Rattus norvegicus Otud7a, ubiquitinyl hydrolase 1

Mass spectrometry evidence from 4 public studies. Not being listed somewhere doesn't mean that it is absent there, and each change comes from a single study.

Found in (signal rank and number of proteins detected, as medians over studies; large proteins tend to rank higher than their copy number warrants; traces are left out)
cerebellum molecular layer — rank 2800 of 5100 (1 study)
hippocampus — rank 4700 of 8500 (2 studies, 4400 to 5000)
INS-1E cells — rank 6800 of 10000 (1 study)